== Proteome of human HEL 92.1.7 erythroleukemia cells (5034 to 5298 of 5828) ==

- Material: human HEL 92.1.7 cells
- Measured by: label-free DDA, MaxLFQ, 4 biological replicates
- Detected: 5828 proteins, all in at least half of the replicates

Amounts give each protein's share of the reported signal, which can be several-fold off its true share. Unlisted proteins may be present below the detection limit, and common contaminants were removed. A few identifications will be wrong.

Gene	Protein	Abundance (ppm)	Seen in
PAN2	PAN2-PAN3 deadenylation complex catalytic subunit PAN2	5.9	4/4
CLGN	Calmegin	5.9	4/4
GPATCH1	G patch domain-containing protein 1	5.9	3/4
DHX40	Probable ATP-dependent RNA helicase DHX40	5.9	4/4
NECAP1	Adaptin ear-binding coat-associated protein 1	5.9	4/4
PRDM10	PR domain zinc finger protein 10	5.9	4/4
GSTT1	Glutathione S-transferase theta-1	5.9	3/4
ARB2A	Cotranscriptional regulator ARB2A	5.9	4/4
CAPN2	Calpain-2 catalytic subunit	5.9	4/4
TMEM38B	Trimeric intracellular cation channel type B	5.9	4/4
SLC39A10	Zinc transporter ZIP10	5.9	3/4
FBXO45	F-box/SPRY domain-containing protein 1	5.9	4/4
ADPRH	ADP-ribosylhydrolase ARH1	5.9	4/4
LRSAM1	E3 ubiquitin-protein ligase LRSAM1	5.9	3/4
ZNF318	Zinc finger protein 318	5.9	4/4
MTHFSD	Methenyltetrahydrofolate synthase domain-containing protein	5.9	3/4
TIMM10B	Mitochondrial import inner membrane translocase subunit Tim10 B	5.8	4/4
RAB2B	Ras-related protein Rab-2B	5.8	4/4
L3MBTL2	Lethal(3)malignant brain tumor-like protein 2	5.8	2/4
ARG2	Arginase-2, mitochondrial	5.8	3/4
ELP5	Elongator complex protein 5	5.8	3/4
KALRN	Kalirin	5.8	4/4
MYL6B	Myosin light chain 6B	5.8	4/4
ALG13	UDP-N-acetylglucosamine transferase subunit ALG13	5.8	4/4
HABP2	Factor VII-activating protease	5.8	3/4
SLC20A1	Sodium-dependent phosphate transporter 1	5.8	3/4
AMMECR1	Nuclear protein AMMECR1	5.8	4/4
BRAF	Serine/threonine-protein kinase B-raf	5.8	3/4
CTBS	Di-N-acetylchitobiase	5.8	4/4
PASK	PAS domain-containing serine/threonine-protein kinase	5.8	4/4
CLVS2	Clavesin-2	5.8	4/4
TIPIN	TIMELESS-interacting protein	5.8	4/4
ANKRD52	Serine/threonine-protein phosphatase 6 regulatory ankyrin repeat subunit C	5.7	4/4
RNF31	E3 ubiquitin-protein ligase RNF31	5.7	4/4
CAMLG	Guided entry of tail-anchored proteins factor CAMLG	5.7	3/4
GAN	Gigaxonin	5.7	4/4
RALGAPB	Ral GTPase-activating protein subunit beta	5.7	4/4
SPG11	Spatacsin	5.7	4/4
MEF2D	Myocyte-specific enhancer factor 2D	5.7	3/4
MZT1	Mitotic-spindle organizing protein 1	5.7	4/4
ATE1	Arginyl-tRNA--protein transferase 1	5.7	2/4
LYRM4	LYR motif-containing protein 4	5.7	4/4
PIP4P1	Type 1 phosphatidylinositol 4,5-bisphosphate 4-phosphatase	5.7	4/4
CDC7	Cell division cycle 7-related protein kinase	5.7	4/4
KNSTRN	Small kinetochore-associated protein	5.7	4/4
DOCK8	Dedicator of cytokinesis protein 8	5.7	4/4
DHRS3	Short-chain dehydrogenase/reductase 3	5.7	4/4
CARNMT1	Carnosine N-methyltransferase	5.7	4/4
CCNL2	Cyclin-L2	5.7	3/4
ZKSCAN8	Zinc finger protein with KRAB and SCAN domains 8	5.7	4/4
OXLD1	Oxidoreductase-like domain-containing protein 1	5.7	2/4
DPH6	Diphthine--ammonia ligase	5.6	4/4
DENND4B	DENN domain-containing protein 4B	5.6	4/4
GLRX2	Glutaredoxin-2, mitochondrial	5.6	3/4
IQCB1	IQ calmodulin-binding motif-containing protein 1	5.6	3/4
METTL17	Ribosome assembly protein METTL17, mitochondrial	5.6	4/4
MTAP	S-methyl-5'-thioadenosine phosphorylase	5.6	2/4
THAP11	THAP domain-containing protein 11	5.6	4/4
CRCP	DNA-directed RNA polymerase III subunit RPC9	5.6	4/4
NADSYN1	Glutamine-dependent NAD(+) synthetase	5.6	4/4
LMF2	Lipase maturation factor 2	5.6	3/4
MCRS1	Microspherule protein 1	5.6	3/4
SFXN4	Sideroflexin-4	5.6	2/4
NDUFA11	NADH dehydrogenase [ubiquinone] 1 alpha subcomplex subunit 11	5.6	4/4
ATG2A	Autophagy-related protein 2 homolog A	5.6	3/4
GPCPD1	Glycerophosphocholine phosphodiesterase GPCPD1	5.6	4/4
GTSE1	G2 and S phase-expressed protein 1	5.6	3/4
PBX1	Pre-B-cell leukemia transcription factor 1	5.6	4/4
RABEPK	Rab9 effector protein with kelch motifs	5.5	4/4
ZNF512B	Zinc finger protein 512B	5.5	3/4
SLC37A4	Glucose-6-phosphate exchanger SLC37A4	5.5	4/4
HJURP	Holliday junction recognition protein	5.5	4/4
SREK1IP1	Protein SREK1IP1	5.5	4/4
ESS2	Splicing factor ESS-2 homolog	5.5	4/4
CANT1	Soluble calcium-activated nucleotidase 1	5.5	3/4
DIS3L	DIS3-like exonuclease 1	5.5	4/4
ZMYND11	Zinc finger MYND domain-containing protein 11	5.5	4/4
FPGS	Folylpolyglutamate synthase, mitochondrial	5.5	3/4
RGS14	Regulator of G-protein signaling 14	5.5	4/4
SELENOK	Selenoprotein K	5.5	4/4
RPS6KA5	Ribosomal protein S6 kinase alpha-5	5.5	3/4
MACROH2A2	Core histone macro-H2A.2	5.5	4/4
DCAF16	DDB1- and CUL4-associated factor 16	5.5	4/4
TMBIM6	Bax inhibitor 1	5.5	3/4
RAD54B	DNA repair and recombination protein RAD54B	5.5	4/4
PUS10	tRNA pseudouridine synthase Pus10	5.5	3/4
XPR1	Solute carrier family 53 member 1	5.5	4/4
BRCA1	Breast cancer type 1 susceptibility protein	5.5	4/4
CAMKMT	Calmodulin-lysine N-methyltransferase	5.4	4/4
CCDC88B	Coiled-coil domain-containing protein 88B	5.4	4/4
INO80C	INO80 complex subunit C	5.4	4/4
ATAD5	ATPase family AAA domain-containing protein 5	5.4	3/4
TSEN15	tRNA-splicing endonuclease subunit Sen15	5.4	4/4
LAPTM5	Lysosomal-associated transmembrane protein 5	5.4	3/4
USP13	Ubiquitin carboxyl-terminal hydrolase 13	5.4	4/4
ADAM17	Disintegrin and metalloproteinase domain-containing protein 17	5.4	3/4
TOMM40L	Mitochondrial import receptor subunit TOM40B	5.4	4/4
RINL	Ras and Rab interactor-like protein	5.4	4/4
TSEN34	tRNA-splicing endonuclease subunit Sen34	5.4	4/4
ARHGEF40	Rho guanine nucleotide exchange factor 40	5.4	3/4
TOP3B	DNA topoisomerase 3-beta-1	5.4	3/4
SIGLEC12	Sialic acid-binding Ig-like lectin 12	5.4	3/4
TMEM87B	Transmembrane protein 87B	5.4	4/4
NR2C2AP	Nuclear receptor 2C2-associated protein	5.3	3/4
RARS2	Probable arginine--tRNA ligase, mitochondrial	5.3	4/4
PDE6D	Retinal rod rhodopsin-sensitive cGMP 3',5'-cyclic phosphodiesterase subunit delta	5.3	3/4
IGFBP2	Insulin-like growth factor-binding protein 2	5.3	4/4
ZNF195	Zinc finger protein 195	5.3	4/4
SKAP2	Src kinase-associated phosphoprotein 2	5.3	4/4
HLCS	Biotin--protein ligase	5.3	4/4
MTMR14	Phosphatidylinositol-3,5-bisphosphate 3-phosphatase MTMR14	5.3	4/4
ING1	Inhibitor of growth protein 1	5.3	3/4
GRPEL2	GrpE protein homolog 2, mitochondrial	5.3	4/4
PCBD2	Pterin-4-alpha-carbinolamine dehydratase 2	5.3	4/4
CCDC117	Coiled-coil domain-containing protein 117	5.3	3/4
SLC35F2	Solute carrier family 35 member F2	5.3	3/4
DHX35	Probable ATP-dependent RNA helicase DHX35	5.3	3/4
AMOTL1	Angiomotin-like protein 1	5.3	2/4
NKAP	NF-kappa-B-activating protein	5.3	4/4
FCGRT	IgG receptor FcRn large subunit p51	5.2	4/4
ALDH7A1	Alpha-aminoadipic semialdehyde dehydrogenase	5.2	4/4
DDX11	ATP-dependent DNA helicase DDX11	5.2	4/4
RAB4B	Ras-related protein Rab-4B	5.2	4/4
CEP131	Centrosomal protein of 131 kDa	5.2	3/4
BPGM	Bisphosphoglycerate mutase	5.2	3/4
MALT1	Mucosa-associated lymphoid tissue lymphoma translocation protein 1	5.2	4/4
MSL2	E3 ubiquitin-protein ligase MSL2	5.2	3/4
PUSL1	tRNA pseudouridine synthase-like 1	5.2	4/4
FAAP100	Fanconi anemia core complex-associated protein 100	5.2	4/4
C1orf52	UPF0690 protein C1orf52	5.2	3/4
SMIM20	Small integral membrane protein 20	5.2	4/4
PRR11	Proline-rich protein 11	5.2	4/4
ARNT	Aryl hydrocarbon receptor nuclear translocator	5.2	4/4
FREM1	FRAS1-related extracellular matrix protein 1	5.2	4/4
TRIM11	E3 ubiquitin-protein ligase TRIM11	5.2	3/4
SSBP4	Single-stranded DNA-binding protein 4	5.2	4/4
CHN2	Beta-chimaerin	5.2	4/4
TPST2	Protein-tyrosine sulfotransferase 2	5.2	4/4
MEIS2	Homeobox protein Meis2	5.1	4/4
CRELD2	Protein disulfide isomerase CRELD2	5.1	3/4
TBP/TBPL2	TATA-box-binding protein	5.1	4/4
SKP2	S-phase kinase-associated protein 2	5.1	3/4
ZDHHC5	Palmitoyltransferase ZDHHC5	5.1	4/4
CCM2	Cerebral cavernous malformations 2 protein	5.1	4/4
ZFYVE16	Zinc finger FYVE domain-containing protein 16	5.1	4/4
NFATC2	Nuclear factor of activated T-cells, cytoplasmic 2	5.1	3/4
MTRES1	Mitochondrial transcription rescue factor 1	5.1	4/4
NPAT	Protein NPAT	5.1	4/4
FAM83D	Protein FAM83D	5.1	3/4
MRPS12	Small ribosomal subunit protein uS12m	5.1	2/4
SLC5A3	Sodium/myo-inositol cotransporter	5.1	4/4
TBPL1	TATA box-binding protein-like 1	5.1	4/4
NOS1AP	Carboxyl-terminal PDZ ligand of neuronal nitric oxide synthase protein	5.1	4/4
TLE5	TLE family member 5	5.1	3/4
POMK	Protein O-mannose kinase	5.1	4/4
ST7	Suppressor of tumorigenicity 7 protein	5.1	4/4
PXMP2	Peroxisomal membrane protein 2	5.1	4/4
ALG3	Dol-P-Man:Man(5)GlcNAc(2)-PP-Dol alpha-1,3-mannosyltransferase	5.1	4/4
PTGR1	Prostaglandin reductase 1	5	3/4
GGCX	Vitamin K-dependent gamma-carboxylase	5	4/4
PEX16	Peroxisomal membrane protein PEX16	5	3/4
MRTFA	Myocardin-related transcription factor A	5	3/4
SURF1	Surfeit locus protein 1	5	4/4
HAUS3	HAUS augmin-like complex subunit 3	5	4/4
ASPM	Abnormal spindle-like microcephaly-associated protein	5	4/4
EMC4	ER membrane protein complex subunit 4	5	4/4
DDX19B	ATP-dependent RNA helicase DDX19B	5	3/4
ING5	Inhibitor of growth protein 5	5	3/4
PKMYT1	Membrane-associated tyrosine- and threonine-specific cdc2-inhibitory kinase	5	3/4
RAD54L2	Helicase ARIP4	5	4/4
RIPK2	Receptor-interacting serine/threonine-protein kinase 2	5	4/4
MRS2	Magnesium transporter MRS2 homolog, mitochondrial	5	4/4
POLR3F	DNA-directed RNA polymerase III subunit RPC6	5	3/4
YY1AP1	YY1-associated protein 1	5	4/4
OSGEPL1	tRNA N6-adenosine threonylcarbamoyltransferase, mitochondrial	5	4/4
SELP	P-selectin	4.9	4/4
TSPAN13	Tetraspanin-13	4.9	4/4
MAF1	Repressor of RNA polymerase III transcription MAF1 homolog	4.9	4/4
MASTL	Serine/threonine-protein kinase greatwall	4.9	4/4
ATP8A1	Phospholipid-transporting ATPase IA	4.9	4/4
THEM6	Protein THEM6	4.9	4/4
PNPLA2	Patatin-like phospholipase domain-containing protein 2	4.9	4/4
KLF16	Krueppel-like factor 16	4.9	4/4
KLHL18	Kelch-like protein 18	4.9	4/4
HACL1	2-hydroxyacyl-CoA lyase 1	4.9	4/4
SNX8	Sorting nexin-8	4.9	3/4
GSTCD	Glutathione S-transferase C-terminal domain-containing protein	4.9	4/4
RPP25L	Ribonuclease P protein subunit p25-like protein	4.9	3/4
FAM234A	Protein FAM234A	4.9	4/4
SLC35E1	Solute carrier family 35 member E1	4.9	3/4
WRAP53	Telomerase Cajal body protein 1	4.8	4/4
SENP6	Sentrin-specific protease 6	4.8	3/4
TDRD7	Tudor domain-containing protein 7	4.8	2/4
DPP8	Dipeptidyl peptidase 8	4.8	3/4
DHTKD1	2-oxoadipate dehydrogenase complex component E1	4.8	3/4
IPO13	Importin-13	4.8	3/4
B3GNT2	N-acetyllactosaminide beta-1,3-N-acetylglucosaminyltransferase 2	4.8	3/4
ZCCHC17	Zinc finger CCHC domain-containing protein 17	4.8	2/4
MTERF3	Transcription termination factor 3, mitochondrial	4.8	4/4
ARID4A	AT-rich interactive domain-containing protein 4A	4.8	3/4
NXF3	Nuclear RNA export factor 3	4.8	3/4
UBE2H	Ubiquitin-conjugating enzyme E2 H	4.8	4/4
TMEM106B	Transmembrane protein 106B	4.8	3/4
SSC5D	Soluble scavenger receptor cysteine-rich domain-containing protein SSC5D	4.8	2/4
RASA2	Ras GTPase-activating protein 2	4.8	2/4
KCTD15	BTB/POZ domain-containing protein KCTD15	4.8	4/4
DHDDS	Dehydrodolichyl diphosphate synthase complex subunit DHDDS	4.8	4/4
COMMD6	COMM domain-containing protein 6	4.7	4/4
RNASEH1	Ribonuclease H1	4.7	3/4
PDLIM2	PDZ and LIM domain protein 2	4.7	3/4
C2orf69	Mitochondrial protein C2orf69	4.7	3/4
DROSHA	Ribonuclease 3	4.7	2/4
TNS1	Tensin-1	4.7	4/4
CYRIA	CYFIP-related Rac1 interactor A	4.7	2/4
WDR83	WD repeat domain-containing protein 83	4.7	3/4
TMPPE	Transmembrane protein with metallophosphoesterase domain	4.7	3/4
SERPINB9	Serpin B9	4.7	4/4
ECD	Protein ecdysoneless homolog	4.7	4/4
VPS72	Vacuolar protein sorting-associated protein 72 homolog	4.7	2/4
DOCK5	Dedicator of cytokinesis protein 5	4.7	3/4
DOCK10	Dedicator of cytokinesis protein 10	4.7	2/4
EPS8	Epidermal growth factor receptor kinase substrate 8	4.7	4/4
WDTC1	WD and tetratricopeptide repeats protein 1	4.7	4/4
CDIPT	CDP-diacylglycerol--inositol 3-phosphatidyltransferase	4.7	3/4
RRAS2	Ras-related protein R-Ras2	4.6	3/4
SETD7	Histone-lysine N-methyltransferase SETD7	4.6	4/4
CREB1/CREM	Cyclic AMP-responsive element-binding protein 1	4.6	2/4
INO80E	INO80 complex subunit E	4.6	4/4
ZNF121	Zinc finger protein 121	4.6	3/4
ALS2	Alsin	4.6	4/4
RNF168	E3 ubiquitin-protein ligase RNF168	4.6	4/4
LACTB	Serine beta-lactamase-like protein LACTB, mitochondrial	4.6	4/4
OXNAD1	Oxidoreductase NAD-binding domain-containing protein 1	4.6	3/4
NRROS	Transforming growth factor beta activator LRRC33	4.6	3/4
RBMX2	RNA-binding motif protein, X-linked 2	4.6	2/4
RNF13	E3 ubiquitin-protein ligase RNF13	4.6	4/4
TWSG1	Twisted gastrulation protein homolog 1	4.6	3/4
NCOA6	Nuclear receptor coactivator 6	4.6	4/4
RBFOX2/RBFOX1	RNA binding protein fox-1 homolog 2	4.6	3/4
PVR	Poliovirus receptor	4.6	3/4
PGPEP1	Pyroglutamyl-peptidase 1	4.6	3/4
DENND3	DENN domain-containing protein 3	4.6	4/4
GDAP2	Ganglioside-induced differentiation-associated protein 2	4.5	4/4
MYSM1	Deubiquitinase MYSM1	4.5	4/4
ZDHHC3	Palmitoyltransferase ZDHHC3	4.5	4/4
DMXL2	DmX-like protein 2	4.5	2/4
ENPP4	Bis(5'-adenosyl)-triphosphatase ENPP4	4.5	4/4
CNOT8	CCR4-NOT transcription complex subunit 8	4.5	4/4
GSTM4	Glutathione S-transferase Mu 4	4.5	3/4
HLA-E	HLA class I histocompatibility antigen, alpha chain E	4.5	3/4
MRPL51	Large ribosomal subunit protein mL51	4.5	3/4
MIB1	E3 ubiquitin-protein ligase MIB1	4.5	4/4
SLC35F6	Solute carrier family 35 member F6	4.5	4/4
SIKE1	Suppressor of IKBKE 1	4.5	4/4
MAP1B	Microtubule-associated protein 1B	4.5	4/4
ANKRD10	Ankyrin repeat domain-containing protein 10	4.5	3/4
ST3GAL4	CMP-N-acetylneuraminate-beta-galactosamide-alpha-2,3-sialyltransferase 4	4.5	2/4
TMEM68	DGAT1/2-independent enzyme synthesizing storage lipids	4.5	4/4
TMEM87A	Transmembrane protein 87A	4.5	4/4
GTPBP3	5-taurinomethyluridine-[tRNA] synthase subunit GTPB3, mitochondrial	4.5	3/4
KRTCAP2	Dolichyl-diphosphooligosaccharide--protein glycosyltransferase subunit KCP2	4.4	3/4
PEX5	Peroxisomal targeting signal 1 receptor	4.4	3/4
BCOR	BCL-6 corepressor	4.4	3/4
ABRAXAS1	BRCA1-A complex subunit Abraxas 1	4.4	4/4
LAMTOR4	Ragulator complex protein LAMTOR4	4.4	4/4